Gallus gallus HACL1 Uncharacterized protein

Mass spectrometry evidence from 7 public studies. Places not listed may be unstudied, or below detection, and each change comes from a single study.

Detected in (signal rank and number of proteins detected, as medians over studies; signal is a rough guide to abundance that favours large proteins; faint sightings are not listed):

- liver | no. 900 of 3300 (2 studies, 660 to 1100)
- DT40 cells | no. 3200 of 6100 (1 study)
- midbrain | no. 3200 of 5800 (1 study)
- chondrogenic micromass culture | no. 3900 of 5900 (1 study)
- brain | no. 4300 of 6300 (1 study)

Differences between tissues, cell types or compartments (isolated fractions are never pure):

- migrasomes (trypsin) vs cell body, in Gallus gallus embryo cells: 2.4x higher (n=2)